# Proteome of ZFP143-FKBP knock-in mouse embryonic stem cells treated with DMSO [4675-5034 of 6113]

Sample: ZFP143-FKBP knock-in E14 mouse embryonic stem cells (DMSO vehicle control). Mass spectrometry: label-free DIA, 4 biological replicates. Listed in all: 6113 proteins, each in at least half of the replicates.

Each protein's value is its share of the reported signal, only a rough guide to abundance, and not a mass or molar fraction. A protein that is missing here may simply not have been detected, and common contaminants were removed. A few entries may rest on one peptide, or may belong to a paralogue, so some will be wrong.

Symbol,Description,Amount (ppm),Detected in
Dnmt3b,DNA (cytosine-5)-methyltransferase 3B,6.7,4/4
Ccdc85c,Coiled-coil domain-containing protein 85C,6.7,4/4
Cox14,Cytochrome c oxidase assembly protein COX14,6.7,4/4
Zfand2b,AN1-type zinc finger protein 2B,6.7,4/4
Cactin,Splicing factor Cactin,6.7,4/4
Marf1,Meiosis regulator and mRNA stability factor 1,6.7,4/4
Mnd1,Meiotic nuclear division protein 1 homolog,6.7,4/4
Stard5,StAR-related lipid transfer protein 5,6.7,4/4
Ggh,Gamma-glutamyl hydrolase,6.7,4/4
Memo1,Protein MEMO1,6.7,4/4
Nek9,Serine/threonine-protein kinase Nek9,6.7,4/4
Lrrc34,Leucine-rich repeat-containing protein 34,6.6,4/4
Mtcl2,Microtubule cross-linking factor 2,6.6,4/4
Cfap418,Cilia- and flagella-associated protein 418,6.6,4/4
Sumo3,Small ubiquitin-related modifier 3,6.6,4/4
Nip7,60S ribosome subunit biogenesis protein NIP7 homolog,6.6,4/4
Pikfyve,1-phosphatidylinositol 3-phosphate 5-kinase,6.6,4/4
Blmh,Bleomycin hydrolase,6.6,4/4
Rrn3,RNA polymerase I-specific transcription initiation factor RRN3,6.6,4/4
Elmo1,Engulfment and cell motility protein 1,6.6,4/4
Camk2g,Calcium/calmodulin-dependent protein kinase type II subunit gamma,6.6,3/4
Gjc1,Gap junction gamma-1 protein,6.6,4/4
Zbtb11,Zinc finger and BTB domain-containing protein 11,6.6,4/4
Pi4k2a,Phosphatidylinositol 4-kinase type 2-alpha,6.6,4/4
Ccz1,Vacuolar fusion protein CCZ1 homolog,6.6,4/4
Ghitm,Growth hormone-inducible transmembrane protein,6.6,3/4
Gse1,Genetic suppressor element 1,6.6,4/4
Cep170,Centrosomal protein of 170 kDa,6.6,4/4
Tyw3,tRNA wybutosine-synthesizing protein 3 homolog,6.6,4/4
Gid8,Glucose-induced degradation protein 8 homolog,6.5,4/4
Tpgs1,Tubulin polyglutamylase complex subunit 1,6.5,4/4
Cenpt,Centromere protein T,6.5,4/4
Esrp2,Epithelial splicing regulatory protein 2,6.5,4/4
Herc2,E3 ubiquitin-protein ligase HERC2,6.5,4/4
Fech,"Ferrochelatase, mitochondrial",6.5,4/4
Dusp12,Dual specificity protein phosphatase 12,6.5,4/4
Bcar1,Breast cancer anti-estrogen resistance protein 1,6.5,4/4
Tex14,Inactive serine/threonine-protein kinase TEX14,6.5,4/4
Ubap1,Ubiquitin-associated protein 1,6.5,4/4
Ecsit,"Evolutionarily conserved signaling intermediate in Toll pathway, mitochondrial",6.5,4/4
Nek7,Serine/threonine-protein kinase Nek7,6.5,4/4
Caap1,Caspase activity and apoptosis inhibitor 1,6.5,4/4
Ptdss1,Phosphatidylserine synthase 1,6.5,4/4
Mbd4,Methyl-CpG-binding domain protein 4,6.5,4/4
Rorc,Nuclear receptor ROR-gamma,6.5,4/4
Lin37,Protein lin-37 homolog,6.5,4/4
Med21,Mediator of RNA polymerase II transcription subunit 21,6.5,4/4
Ppfibp1,Liprin-beta-1,6.4,4/4
Nsl1,Kinetochore-associated protein NSL1 homolog,6.4,4/4
Eipr1,EARP and GARP complex-interacting protein 1,6.4,4/4
Selenos,Selenoprotein S,6.4,4/4
Usp38,Ubiquitin carboxyl-terminal hydrolase 38,6.4,4/4
Vps52,Vacuolar protein sorting-associated protein 52 homolog,6.4,4/4
Polg,DNA polymerase subunit gamma-1,6.4,4/4
Skor2,SKI family transcriptional corepressor 2,6.4,4/4
B2m,Beta-2-microglobulin,6.3,3/4
Rab3gap1,Rab3 GTPase-activating protein catalytic subunit,6.3,4/4
Cspp1,Centrosome and spindle pole associated protein 1,6.3,4/4
Acbd5,Acyl-CoA-binding domain-containing protein 5,6.3,4/4
Aff4,AF4/FMR2 family member 4,6.3,4/4
Rpusd4,"Pseudouridylate synthase RPUSD4, mitochondrial",6.3,4/4
Ice2,Little elongation complex subunit 2,6.3,4/4
Phc2,Polyhomeotic-like protein 2,6.3,4/4
Ina,Alpha-internexin,6.3,4/4
Yeats2,YEATS domain-containing protein 2,6.3,4/4
Xylb,Xylulose kinase,6.3,4/4
Supt20h,Transcription factor SPT20 homolog,6.3,4/4
Acp2,Lysosomal acid phosphatase,6.3,4/4
Prcp,Lysosomal Pro-X carboxypeptidase,6.3,4/4
Yju2b,Probable splicing factor YJU2B,6.2,4/4
Fzd7,Frizzled-7,6.2,4/4
Fgfr1op2,FGFR1 oncogene partner 2 homolog,6.2,4/4
Mapk7,Mitogen-activated protein kinase 7,6.2,4/4
Peg10,Retrotransposon-derived protein PEG10,6.2,4/4
Ankrd49,Ankyrin repeat domain-containing protein 49,6.2,4/4
Vti1a,Vesicle transport through interaction with t-SNAREs homolog 1A,6.2,4/4
Stag2,Cohesin subunit SA-2,6.2,4/4
Eef1akmt1,EEF1A lysine methyltransferase 1,6.2,4/4
Gulp1,PTB domain-containing engulfment adapter protein 1,6.2,4/4
Ccdc77,Coiled-coil domain-containing protein 77,6.2,4/4
Zc3h3,Zinc finger CCCH domain-containing protein 3,6.2,4/4
Slc44a1,Choline transporter-like protein 1,6.2,4/4
Swi5,DNA repair protein SWI5 homolog,6.2,3/4
Mis12,Protein MIS12 homolog,6.2,4/4
Nup188,Nucleoporin NUP188,6.2,4/4
Nectin1,Nectin-1,6.1,4/4
Gm2a,Ganglioside GM2 activator,6.1,4/4
Sfmbt2,Scm-like with four MBT domains protein 2,6.1,4/4
Exoc2,Exocyst complex component 2,6.1,4/4
Lonp2,"Lon protease homolog 2, peroxisomal",6.1,4/4
Crls1,Cardiolipin synthase (CMP-forming),6.1,4/4
Rev1,DNA repair protein REV1,6.1,4/4
Map1lc3a,Microtubule-associated protein 1 light chain 3 alpha,6.1,4/4
Trmt11,tRNA (guanine(10)-N(2))-methyltransferase TRMT11,6.1,3/4
Gosr1,Golgi SNAP receptor complex member 1,6.1,4/4
Dnm3,Dynamin-3,6.1,4/4
Kif3b,Kinesin-like protein KIF3B,6.1,4/4
Rmi1,RecQ-mediated genome instability protein 1,6.1,4/4
Erbin,Erbin,6.1,4/4
Pigw,Glucosaminyl-phosphatidylinositol-acyltransferase PIGW,6.1,2/4
Scrn1,Secernin-1,6.1,4/4
Caprin2,Caprin-2,6.1,4/4
Arhgap35,Rho GTPase-activating protein 35,6,4/4
Sipa1l3,Signal-induced proliferation-associated 1-like protein 3,6,4/4
Scyl2,SCY1-like protein 2,6,4/4
Trub2,"Pseudouridylate synthase TRUB2, mitochondrial",6,4/4
Trim6,Tripartite motif-containing protein 6,6,4/4
Htt,Huntingtin,6,4/4
Neu1,Sialidase-1,6,3/4
Setd5,Histone-lysine N-methyltransferase SETD5,6,4/4
Chchd7,Coiled-coil-helix-coiled-coil-helix domain-containing protein 7,6,4/4
Sil1,Nucleotide exchange factor SIL1,6,4/4
Pten,"Phosphatidylinositol 3,4,5-trisphosphate 3-phosphatase and dual-specificity protein phosphatase PTEN",6,4/4
Arfgef1,Brefeldin A-inhibited guanine nucleotide-exchange protein 1,6,4/4
Znf771,Zinc finger protein 771,6,4/4
Acbd3,Golgi resident protein GCP60,6,4/4
Stt3b,Dolichyl-diphosphooligosaccharide--protein glycosyltransferase subunit STT3B,6,4/4
Nr2c2ap,Nuclear receptor 2C2-associated protein,6,4/4
Shoc2,Leucine-rich repeat protein SHOC-2,6,4/4
Rc3h1,Roquin-1,6,4/4
Foxk1/Foxk2,Forkhead box protein K1,6,4/4
Trim27,Zinc finger protein RFP,6,4/4
Cul4a,Cullin-4A,6,4/4
Vipas39,Spermatogenesis-defective protein 39 homolog,5.9,4/4
Phka2,"Phosphorylase b kinase regulatory subunit alpha, liver isoform",5.9,2/4
Ppl,Periplakin,5.9,4/4
Tm9sf4,Transmembrane 9 superfamily member 4,5.9,3/4
Pdzd8,PDZ domain-containing protein 8,5.9,4/4
Rbm15b,Putative RNA-binding protein 15B,5.9,4/4
Fntb,Protein farnesyltransferase subunit beta,5.9,4/4
Fkbpl,FK506-binding protein-like,5.9,4/4
Rhpn2,Rhophilin-2,5.9,4/4
Bri3bp,BRI3-binding protein,5.9,4/4
Vhl,von Hippel-Lindau disease tumor suppressor,5.9,4/4
Slc16a3,Monocarboxylate transporter 4,5.9,3/4
Ppm1d,Protein phosphatase 1D,5.9,3/4
Ube2g1,Ubiquitin-conjugating enzyme E2 G1,5.9,4/4
Gnaq,Guanine nucleotide-binding protein G(q) subunit alpha,5.9,4/4
Avl9,Late secretory pathway protein AVL9 homolog,5.9,4/4
Mical3,[F-actin]-monooxygenase MICAL3,5.9,4/4
Bag5,BAG family molecular chaperone regulator 5,5.9,4/4
Emc3,ER membrane protein complex subunit 3,5.9,4/4
Pcbd1,Pterin-4-alpha-carbinolamine dehydratase,5.9,4/4
Wipi2,WD repeat domain phosphoinositide-interacting protein 2,5.9,4/4
Nup37,Nucleoporin Nup37,5.8,4/4
Nrbf2,Nuclear receptor-binding factor 2,5.8,4/4
Traip,E3 ubiquitin-protein ligase TRAIP,5.8,4/4
Tax1bp3,Tax1-binding protein 3,5.8,4/4
Lamb1,Laminin subunit beta-1,5.8,4/4
Ogfod3,2-oxoglutarate and iron-dependent oxygenase domain-containing protein 3,5.8,4/4
Fbxo7,F-box only protein 7,5.8,4/4
Ncdn,Neurochondrin,5.8,4/4
Ltn1,E3 ubiquitin-protein ligase listerin,5.8,4/4
Tbc1d24,TBC1 domain family member 24,5.8,4/4
Sike1,Suppressor of IKBKE 1,5.8,4/4
Pclaf,PCNA-associated factor,5.8,4/4
Med24,Mediator of RNA polymerase II transcription subunit 24,5.8,4/4
Ipo11,Importin-11,5.8,4/4
Pole2,DNA polymerase epsilon subunit 2,5.8,4/4
Myl6b,Myosin light chain 6B,5.8,3/4
Pigt,GPI-anchor transamidase component PIGT,5.8,4/4
Zdhhc18,Palmitoyltransferase ZDHHC18,5.8,4/4
Birc5,Baculoviral IAP repeat-containing protein 5,5.8,4/4
Ttc39b,Tetratricopeptide repeat protein 39B,5.8,4/4
Ppp2r2c,Serine/threonine-protein phosphatase 2A 55 kDa regulatory subunit B gamma isoform,5.8,4/4
Acad11,Acyl-CoA dehydrogenase family member 11,5.8,4/4
Recql4,ATP-dependent DNA helicase Q4,5.7,4/4
Rab23,Ras-related protein Rab-23,5.7,4/4
Inip,SOSS complex subunit C,5.7,4/4
Aasdhppt,L-aminoadipate-semialdehyde dehydrogenase-phosphopantetheinyl transferase,5.7,4/4
Nanp,N-acylneuraminate-9-phosphatase,5.7,4/4
Smyd4,Protein-lysine N-methyltransferase SMYD4,5.7,4/4
Dipk2a,Divergent protein kinase domain 2A,5.7,4/4
Tubgcp3,Gamma-tubulin complex component 3,5.7,4/4
Specc1l,Cytospin-A,5.7,4/4
Ift172,Intraflagellar transport protein 172 homolog,5.7,4/4
Tax1bp1,Tax1-binding protein 1 homolog,5.7,4/4
Wrn,Bifunctional 3'-5' exonuclease/ATP-dependent helicase WRN,5.7,4/4
Rabl3,Rab-like protein 3,5.7,4/4
H3c1/H3c2,Histone H3.1,5.7,4/4
Abcb7,"Iron-sulfur clusters transporter ABCB7, mitochondrial",5.7,4/4
Zfand6,AN1-type zinc finger protein 6,5.7,4/4
Neurl4,Neuralized-like protein 4,5.7,4/4
Znf496,Zinc finger protein 496,5.7,4/4
Fam91a1,Protein FAM91A1,5.7,4/4
Ranbp17,Ran-binding protein 17,5.7,4/4
Sel1l,Protein sel-1 homolog 1,5.7,4/4
Dpcd,Protein DPCD,5.7,4/4
Wee1,Wee1-like protein kinase,5.7,4/4
Xpa,DNA repair protein complementing XP-A cells homolog,5.6,4/4
Tlk1,Serine/threonine-protein kinase tousled-like 1,5.6,4/4
Vps37a,Vacuolar protein sorting-associated protein 37A,5.6,4/4
Epc1,Enhancer of polycomb homolog 1,5.6,4/4
Zic5,Zinc finger protein ZIC 5,5.6,4/4
Arid4a,AT-rich interactive domain-containing protein 4A,5.6,4/4
Yipf3,Protein YIPF3,5.6,4/4
Haus7,HAUS augmin-like complex subunit 7,5.6,4/4
Rangrf,Ran guanine nucleotide release factor,5.6,4/4
Atf2,Cyclic AMP-dependent transcription factor ATF-2,5.6,4/4
Dus1l,tRNA-dihydrouridine(16/17) synthase [NAD(P)(+)]-like,5.6,4/4
Bcr,Breakpoint cluster region protein,5.6,4/4
Mplkip,M-phase-specific PLK1-interacting protein,5.6,4/4
Nherf2,Na(+)/H(+) exchange regulatory cofactor NHE-RF2,5.6,4/4
Nckipsd,NCK-interacting protein with SH3 domain,5.6,4/4
Acox3,Peroxisomal acyl-coenzyme A oxidase 3,5.6,3/4
Cpt2,"Carnitine O-palmitoyltransferase 2, mitochondrial",5.6,4/4
Nck2/Nck1,Cytoplasmic protein NCK2,5.6,4/4
Wwtr1,WW domain-containing transcription regulator protein 1,5.5,4/4
Lpp,Lipoma-preferred partner homolog,5.5,4/4
Fam193b,Protein FAM193B,5.5,4/4
Snapc2,snRNA-activating protein complex subunit 2,5.5,4/4
Sdhaf1,"Succinate dehydrogenase assembly factor 1, mitochondrial",5.5,4/4
Gtf2h1,General transcription factor IIH subunit 1,5.5,4/4
Mbnl2/Mbnl3/Mbnl1,Muscleblind-like protein 2,5.5,3/4
Osbpl8,Oxysterol-binding protein-related protein 8,5.5,4/4
Znf346,Zinc finger protein 346,5.5,4/4
Tstd3,Thiosulfate sulfurtransferase/rhodanese-like domain-containing protein 3,5.5,4/4
Mcrip2,MAPK regulated corepressor interacting protein 2,5.5,4/4
Gmpr2,GMP reductase 2,5.5,4/4
Ciao3,Cytosolic iron-sulfur assembly component 3,5.5,4/4
Actr8,Actin-related protein 8,5.5,4/4
Taf4b,Transcription initiation factor TFIID subunit 4B,5.5,4/4
Bcap29,B-cell receptor-associated protein 29,5.5,4/4
Rnf8,E3 ubiquitin-protein ligase RNF8,5.5,4/4
Timm29,Mitochondrial import inner membrane translocase subunit Tim29,5.5,4/4
Pycard,Apoptosis-associated speck-like protein containing a CARD,5.5,4/4
Usp34,Ubiquitin carboxyl-terminal hydrolase 34,5.5,4/4
Pik3r2,Phosphatidylinositol 3-kinase regulatory subunit beta,5.5,4/4
Asf1b,Histone chaperone ASF1B,5.4,4/4
Diaph3,Protein diaphanous homolog 3,5.4,4/4
Snrnp27,U4/U6.U5 small nuclear ribonucleoprotein 27 kDa protein,5.4,4/4
Plod1,"Procollagen-lysine,2-oxoglutarate 5-dioxygenase 1",5.4,4/4
Fbxo2,F-box only protein 2,5.4,4/4
Surf1,Surfeit locus protein 1,5.4,4/4
Nudt2,Bis(5'-nucleosyl)-tetraphosphatase [asymmetrical],5.4,4/4
Ptges2,Prostaglandin E synthase 2,5.4,4/4
Tprn,Taperin,5.4,4/4
Cep78,Centrosomal protein of 78 kDa,5.4,4/4
Cetn1/Cetn2,Centrin-1,5.4,4/4
Pdcd7,Programmed cell death protein 7,5.4,4/4
Bend3,BEN domain-containing protein 3,5.4,4/4
Hmg20b,SWI/SNF-related matrix-associated actin-dependent regulator of chromatin subfamily E member 1-related,5.4,4/4
Slc9a1,Sodium/hydrogen exchanger 1,5.4,4/4
Rilpl2/Rilpl1,RILP-like protein 2,5.4,2/4
Ttc3,E3 ubiquitin-protein ligase TTC3,5.4,4/4
Akap13,A-kinase anchor protein 13,5.4,4/4
Spg7,Mitochondrial inner membrane m-AAA protease component paraplegin,5.3,4/4
Gk,Glycerol kinase,5.3,4/4
Cdyl,Chromodomain Y-like protein,5.3,4/4
Dtnb,Dystrobrevin beta,5.3,4/4
Apbb2,Amyloid beta precursor protein binding family B member 2,5.3,4/4
Pabir1,P2R1A-PPP2R2A-interacting phosphatase regulator 1,5.3,4/4
Itpkc,Inositol-trisphosphate 3-kinase C,5.3,4/4
Mtif3,"Translation initiation factor IF-3, mitochondrial",5.3,4/4
Cds2,Phosphatidate cytidylyltransferase 2,5.3,4/4
Gdpgp1,GDP-D-glucose phosphorylase 1,5.3,4/4
Fam168a,Protein FAM168A,5.3,4/4
Comt,Catechol O-methyltransferase,5.3,3/4
Orc2,Origin recognition complex subunit 2,5.3,4/4
Bicd2,Protein bicaudal D homolog 2,5.3,4/4
Rtn3,Reticulon-3,5.3,4/4
Rab8b,Ras-related protein Rab-8B,5.3,4/4
Parp4,Protein mono-ADP-ribosyltransferase PARP4,5.3,4/4
Lyrm2,LYR motif-containing protein 2,5.2,4/4
Mef2d,Myocyte-specific enhancer factor 2D,5.2,4/4
Apobec3,DNA dC->dU-editing enzyme APOBEC-3,5.2,4/4
Rnf4,E3 ubiquitin-protein ligase RNF4,5.2,4/4
Mettl8,"tRNA N(3)-cytidine methyltransferase METTL8, mitochondrial",5.2,2/4
Ska2,SKA complex subunit 2,5.2,4/4
Kif7,Kinesin-like protein KIF7,5.2,4/4
Wdr44,WD repeat-containing protein 44,5.2,4/4
Rnf216,E3 ubiquitin-protein ligase RNF216,5.2,4/4
Tbl1xr1,F-box-like/WD repeat-containing protein TBL1XR1,5.2,4/4
Pros1,Vitamin K-dependent protein S,5.2,4/4
Arl6ip4,ADP-ribosylation factor-like protein 6-interacting protein 4,5.2,4/4
Spp1,Osteopontin,5.2,4/4
Bnip3l,BCL2/adenovirus E1B 19 kDa protein-interacting protein 3-like,5.2,4/4
Senp2,Sentrin-specific protease 2,5.2,4/4
Vkorc1l1,Vitamin K epoxide reductase complex subunit 1-like protein 1,5.2,4/4
Socs2,Suppressor of cytokine signaling 2,5.2,4/4
Fra10ac1,Protein FRA10AC1 homolog,5.2,4/4
Q9D9H8,Mitochondrial protein C2orf69 homolog,5.2,4/4
Stx18,Syntaxin-18,5.2,3/4
Ofd1,Centriole and centriolar satellite protein OFD1,5.1,4/4
Wdr53,WD repeat-containing protein 53,5.1,4/4
Scamp2,Secretory carrier-associated membrane protein 2,5.1,3/4
Nthl1,Endonuclease III-like protein 1,5.1,4/4
Pacsin3,Protein kinase C and casein kinase II substrate protein 3,5.1,4/4
Spdl1,Protein Spindly,5.1,4/4
Nova2/Nova1,RNA-binding protein Nova-2,5.1,4/4
Fam118b,Protein FAM118B,5.1,4/4
Zbtb7b,Zinc finger and BTB domain-containing protein 7B,5.1,3/4
Fbxo28,F-box only protein 28,5.1,4/4
Dpp9,Dipeptidyl peptidase 9,5.1,4/4
Ppp2r2d,Serine/threonine-protein phosphatase 2A 55 kDa regulatory subunit B delta isoform,5.1,4/4
Zzef1,Zinc finger ZZ-type and EF-hand domain-containing protein 1,5.1,4/4
Il6st,Interleukin-6 receptor subunit beta,5.1,4/4
Galnt7,N-acetylgalactosaminyltransferase 7,5.1,4/4
Bod1,Biorientation of chromosomes in cell division protein 1,5.1,4/4
Sfrp1,Secreted frizzled-related protein 1,5.1,4/4
Zyx,Zyxin,5.1,4/4
Wdfy1,WD repeat and FYVE domain-containing protein 1,5.1,4/4
Dip2b,Disco-interacting protein 2 homolog B,5.1,4/4
Osbpl6,Oxysterol-binding protein-related protein 6,5.1,4/4
Wdr11,WD repeat-containing protein 11,5,4/4
Rnf41,E3 ubiquitin-protein ligase NRDP1,5,4/4
Ppp2r5a,Serine/threonine-protein phosphatase 2A 56 kDa regulatory subunit alpha isoform,5,4/4
Mtrr,Methionine synthase reductase,5,4/4
Rpain,RPA-interacting protein,5,4/4
Bap1,Ubiquitin carboxyl-terminal hydrolase BAP1,5,4/4
Nktr,NK-tumor recognition protein,5,4/4
Bloc1s5,Biogenesis of lysosome-related organelles complex 1 subunit 5,5,4/4
Taf1a,TATA box-binding protein-associated factor RNA polymerase I subunit A,5,4/4
Ppp3ca,Protein phosphatase 3 catalytic subunit alpha,5,4/4
Hps1,BLOC-3 complex member HPS1,5,4/4
Ercc3,General transcription and DNA repair factor IIH helicase/translocase subunit XPB,5,4/4
Glrb,Glycine receptor subunit beta,5,4/4
Slc6a6,Sodium- and chloride-dependent taurine transporter,5,4/4
Tex264,Testis-expressed protein 264 homolog,5,4/4
Phlda3,Pleckstrin homology-like domain family A member 3,5,4/4
Pan3,PAN2-PAN3 deadenylation complex subunit Pan3,5,4/4
Lrrc42,Leucine-rich repeat-containing protein 42,5,4/4
Znfx1,NFX1-type zinc finger-containing protein 1,5,4/4
Cab39,Calcium-binding protein 39,4.9,4/4
Pef1,Peflin,4.9,4/4
Zfp64,Zinc finger protein 64,4.9,4/4
Anapc5,Anaphase-promoting complex subunit 5,4.9,4/4
Kdm1b,Lysine-specific histone demethylase 1B,4.9,4/4
Lrrc15,Leucine-rich repeat-containing protein 15,4.9,4/4
Trip4,Activating signal cointegrator 1,4.9,4/4
Kmt5c,Histone-lysine N-methyltransferase KMT5C,4.9,4/4
Wdr91,WD repeat-containing protein 91,4.9,4/4
Iba57,"Iron-sulfur cluster assembly factor IBA57, mitochondrial",4.9,4/4
Cavin4,Caveolae-associated protein 4,4.9,4/4
Aurkc,Aurora kinase C,4.9,4/4
Jagn1,Protein jagunal homolog 1,4.9,4/4
Mtmr14,"Phosphatidylinositol-3,5-bisphosphate 3-phosphatase MTMR14",4.9,4/4
Brpf1,Peregrin,4.9,4/4
Ccdc160,Coiled-coil domain-containing protein 160,4.9,4/4
Snx16,Sorting nexin-16,4.9,4/4
COA4,"Cytochrome c oxidase assembly factor 4 homolog, mitochondrial",4.9,4/4
Tatdn3,Putative deoxyribonuclease TATDN3,4.9,4/4
Gng12,Guanine nucleotide-binding protein G(I)/G(S)/G(O) subunit gamma-12,4.9,4/4
Wasf3,Actin-binding protein WASF3,4.9,4/4
Spart,Spartin,4.9,4/4
Peak1,Inactive tyrosine-protein kinase PEAK1,4.9,4/4
Clcn2,Chloride channel protein 2,4.9,4/4
Pdlim7,PDZ and LIM domain protein 7,4.9,4/4
Dnajc6,Auxilin,4.9,4/4
Traf3ip2,E3 ubiquitin ligase TRAF3IP2,4.8,4/4
Lsm11,U7 snRNA-associated Sm-like protein LSm11,4.8,4/4
Atg7,Ubiquitin-like modifier-activating enzyme ATG7,4.8,4/4
Trim41,E3 ubiquitin-protein ligase TRIM41,4.8,4/4
Tab2,TGF-beta-activated kinase 1 and MAP3K7-binding protein 2,4.8,4/4
Ccdc14,Coiled-coil domain-containing protein 14,4.8,4/4
Mapkapk2/Mapkapk3,MAP kinase-activated protein kinase 2,4.8,4/4
Bicra,BRD4-interacting chromatin-remodeling complex-associated protein,4.8,4/4
Septin8,Septin-8,4.8,3/4
Trmt61a,tRNA (adenine(58)-N(1))-methyltransferase catalytic subunit TRMT61A,4.8,4/4
Acyp2,Acylphosphatase-2,4.8,4/4